**Mycolicibacterium smegmatis Small ribosomal subunit protein bS1 (rpsA)**

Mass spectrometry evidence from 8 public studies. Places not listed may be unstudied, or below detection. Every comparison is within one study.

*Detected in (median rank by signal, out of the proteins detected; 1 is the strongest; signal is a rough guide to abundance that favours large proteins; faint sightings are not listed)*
- cultured cells: rank 22 of 2800 (7 studies, 6 to 340)

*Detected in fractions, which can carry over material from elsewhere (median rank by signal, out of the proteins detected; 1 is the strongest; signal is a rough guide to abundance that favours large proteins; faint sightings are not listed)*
- cultured cells, ribosomes: rank 8 of 3100 (1 study)
- cultured cells, soluble fraction: rank 16 of 1600 (1 study)